Plasmodium falciparum PF3D7_1234100 (Bromodomain protein, putative)

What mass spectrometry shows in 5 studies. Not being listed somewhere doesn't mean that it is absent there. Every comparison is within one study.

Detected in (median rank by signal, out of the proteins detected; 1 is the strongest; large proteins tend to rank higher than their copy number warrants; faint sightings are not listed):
  gametocytes — no. 1400 of 4300 (1 study)
  asexual blood stage (Plasmodium falciparum with Homo sapiens) — no. 2100 of 5900 (1 study)
  cultured cells — no. 1800 of 3800 (2 studies, 1600 to 2100)

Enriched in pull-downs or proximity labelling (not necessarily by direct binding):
  GFP-trap pull-downs from nuclear extract of mixed-stage asexual Plasmodium falciparum 3D7 parasites; PHD2-GFP pull-down vs control beads: 4-fold (n=4)
  GFP-trap pull-downs from nuclear extract of mixed-stage asexual Plasmodium falciparum 3D7 parasites; BDP1-GFP pull-down vs control beads: 4.9-fold (n=4)
  GFP-trap pull-downs from nuclear extract of mixed-stage asexual Plasmodium falciparum 3D7 parasites; TAF1/BDP5-GFP pull-down vs control beads: 11-fold (n=4)
  histone H2A.Z tail peptide pull-downs from nuclear extract of mixed-stage asexual Plasmodium falciparum 3D7 parasites; H2A.Z heptaacetylated peptide vs unmodified peptide: 13-fold (n=6)
  streptavidin pull-downs from Plasmodium falciparum PfPhIL1-BirA-GFP blood-stage parasites vs streptavidin pull-downs from Plasmodium falciparum 3D7 blood-stage parasites; PhIL1-BirA-GFP with biotin vs wild-type 3D7 with biotin: 2.7-fold (n=2)